**CARD10 Caspase recruitment domain-containing protein 10, Homo sapiens**

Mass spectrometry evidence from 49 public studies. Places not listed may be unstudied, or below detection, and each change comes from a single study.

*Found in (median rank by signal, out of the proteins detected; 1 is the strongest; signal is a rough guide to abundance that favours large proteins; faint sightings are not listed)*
- A-498 cells  #2000 of 7400 (1 study)
- OVCAR-8 cells  #2600 of 6300 (2 studies, 1400 to 3800)
- RCC4 cells  #2600 of 6300 (1 study)
- hTERT RPE-1 cells  #3000 of 7800 (2 studies, 2800 to 3200)
- jejunal enteroids  #3200 of 6700 (1 study)
- Hs 578T cells  #3300 of 5500 (1 study)
- mesangial cells  #3700 of 6800 (1 study)
- K562 cells  #4200 of 8100 (2 studies, 2700 to 5800)
- HaCaT cells (Homo sapiens with Human alphaherpesvirus 1)  #3700 of 5800 (1 study)
- HaCaT cells  #4200 of 7100 (2 studies, 3700 to 4600)
- endothelial colony forming cells  #4600 of 8300 (1 study)
- MDA-MB-231 cells  #4600 of 8000 (2 studies, 4100 to 5200)
- MDA-MB-468 cells  #4900 of 8800 (2 studies, 4300 to 5400)
- cultured breast cell line  #4500 of 6900 (1 study)
- urothelial cells (Homo sapiens with BK polyomavirus)  #4900 of 7500 (1 study)
- urothelial cells  #5000 of 7500 (1 study)
- kidney tubular epithelial cells  #5800 of 9200 (1 study)
- renal proximal tubular epithelial cells  #5300 of 7500 (1 study)
- PSN1 cells  #5800 of 8900 (1 study)
- HMC3 cells  #5600 of 8200 (1 study)
- U2OS cells  #5700 of 8300 (4 studies, 3900 to 6100)
- HT-1080 cells  #5900 of 8900 (1 study)
- 1321N1 cells  #6900 of 11000 (1 study)
- HEK293 cells  #7100 of 11000 (1 study)
- HCT116 cells  #7400 of 11000 (1 study)

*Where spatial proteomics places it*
- cytosol  NCI-H1975 cells, NCI-H2009 cells, NCI-H727 cells
- centrosome  HEK293 cells

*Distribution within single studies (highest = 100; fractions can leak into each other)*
- kidney cancer cell lines 100, upper aerodigestive tract cancer cell lines 36, pancreas cancer cell lines 28, urinary tract cancer cells 27, down to skin cancer cell lines 13
- HCC1937 cells 100, HCC1954 cells 85, BT-549 cells 71, HCC70 cells 65, down to LCC2 cells 40
- MDA-MB-157 cells 100, HCC1143 cells 88, BT-20 cells 81, SUM149PT cells 81, down to T47D cells 48
- MDA-MB-468 cells 100, SUM185PE cells 94, BT-549 cells 70, HCC1937 cells 60, down to MDA-MB-453 cells 35
- K562 cells 100, MOLM-16 cells 18

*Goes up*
- MLN4924 (2 µM, 24 h) vs DMSO [human HEK293T cells]: 2.4-fold (n=3)
- MG132 (from 2 h after infection) vs no MG132, in vaccinia virus infection at 12 h [human HFFF-TERT fibroblasts]: 1.5-fold (n=3)
- SW620 vs SW480 cells [human SW620 colorectal adenocarcinoma cells vs human SW480 colorectal adenocarcinoma cells]: 1.5-fold (n=3)

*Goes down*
- SARS-CoV-2 infection (24 h) vs mock [human Calu-3 cells]: 1.3-fold (n=3)
- acetaminophen plus interleukin-6 vs interleukin-6 alone [human HepG2 hepatoma cells]: 1.8-fold (n=3)
- diclofenac plus interleukin-6 vs interleukin-6 alone [human HepG2 hepatoma cells]: 2.1-fold (n=3)
- acetaminophen vs DMSO vehicle [human HepG2 hepatoma cells]: 1.9-fold (n=3)
- diclofenac vs DMSO vehicle [human HepG2 hepatoma cells]: 1.8-fold (n=3)
- PRMT6 knockout vs none, both in JMJD5 knockout cells [human HepG2 cells]: 1.6-fold (n=3)
- PHD2 and GSTP1 double knockout vs control [human HT29 colorectal cancer cells]: 1.5-fold (n=3)
- replicative senescence vs proliferative cells [human IMR90 lung fibroblasts]: 1.6-fold (n=4)
- day 1 vs day 0 of neuronal differentiation [H9 human embryonic stem cells differentiating into induced neurons by NGN2 induction]: 1.4-fold (n=2)
- day 2 vs day 0 of neuronal differentiation [H9 human embryonic stem cells differentiating into induced neurons by NGN2 induction]: 1.7-fold (n=2)
- day 4 vs day 0 of neuronal differentiation [H9 human embryonic stem cells differentiating into induced neurons by NGN2 induction]: 1.4-fold (n=2)
- day 6 vs day 0 of neuronal differentiation [H9 human embryonic stem cells differentiating into induced neurons by NGN2 induction]: 1.5-fold (n=2); this study has 3 more such comparisons
- day 7 of neuronal induction vs undifferentiated iPSCs [human iPSC-derived cells carrying doxycycline-inducible NGN2, cultured feeder-free]: quantified only in iPSC (n=3)
- day 14 of neuronal induction vs undifferentiated iPSCs [human iPSC-derived cells carrying doxycycline-inducible NGN2, cultured feeder-free]: quantified only in iPSC (n=3)
- day 3 of neuronal differentiation vs undifferentiated iPSCs [human KOLF2.1J iPSCs differentiated into neurons in culture]: 5.4-fold (n=5)
- day 7 of neuronal differentiation vs undifferentiated iPSCs [human KOLF2.1J iPSCs differentiated into neurons in culture]: quantified only in day 0 (n=5)
- day 10 of neuronal differentiation vs undifferentiated iPSCs [human KOLF2.1J iPSCs differentiated into neurons in culture]: quantified only in day 0 (n=5)
- day 14 of neuronal differentiation vs undifferentiated iPSCs [human KOLF2.1J iPSCs differentiated into neurons in culture]: quantified only in day 0 (n=5)
- WEHI-092 (10 µM, 24 h) vs DMSO [human MDA-MB-231 breast cancer cells]: 1.7-fold (n=5)
- WEHI-092 (6 h) vs DMSO [human MDA-MB-231 breast cancer cells]: 1.6-fold (n=5)
- WEHI-092 (24 h) vs DMSO [human MDA-MB-231 breast cancer cells]: 1.7-fold (n=5)
- IFN-γ (24 h) vs no IFN-γ, both with PTP4A1 siRNA [human NCI-H1944 lung adenocarcinoma cells]: 1.4-fold (n=3)

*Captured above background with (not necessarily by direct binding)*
- anti-AAK1 IP from wild-type vs AAK1 knockout cells [anti-AAK1 immunoprecipitates from human hTERT RPE1 cells]: 5.5-fold (n=4)
- MCL1 pull-down vs control IgG, in control siRNA cells [immunoprecipitates from human U2OS cells]: quantified only in MCL1 IP, control siRNA (n=3)
- MCL1 pull-down vs control IgG, in HUWE1 siRNA cells [immunoprecipitates from human U2OS cells]: 9.1-fold (n=3)

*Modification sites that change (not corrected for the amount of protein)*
- S520 phosphorylation (Q9BWT7): 10% serum (10 min) vs untreated [human cardiac myocytes (HCM) in culture]: 180-fold higher (n=4)
- S549 phosphorylation (Q9BWT7): 10% serum (10 min) vs untreated [human cardiac myocytes (HCM) in culture]: 2.2-fold lower (n=4)
- S549 phosphorylation (Q9BWT7): 10% serum (10 min) vs untreated [human DLD-1 cells]: 2-fold lower (n=4)
- S549 phosphorylation (Q9BWT7): 10% serum (10 min) vs untreated [human ML-1 cells]: 2.7-fold lower (n=4)
- S571 phosphorylation (Q9BWT7): 10% serum (10 min) vs untreated [human cardiac myocytes (HCM) in culture]: 1.8-fold lower (n=4)
- S638 phosphorylation (Q9BWT7): VEGFA (5 min) vs untreated [human coronary artery endothelial cells in culture]: quantified only in VEGFA 5 min (n=4)
- S638 phosphorylation (Q9BWT7): VEGFA (15 min) vs untreated [human coronary artery endothelial cells in culture]: quantified only in VEGFA 15 min (n=4)
- T901 phosphorylation (Q9BWT7): 10% serum (10 min) vs untreated [human cardiac myocytes (HCM) in culture]: 3-fold lower (n=4)
- T901 phosphorylation (Q9BWT7): DYRK1A(WT)-SFB overexpression vs parental [human RPE-1 retinal pigment epithelial cells]: 1.4-fold higher (n=4)
- T901 phosphorylation (Q9BWT7): kinase-dead DYRK1A(K188R)-SFB vs wild-type DYRK1A-SFB overexpression [human RPE-1 retinal pigment epithelial cells]: 1.5-fold lower (n=4)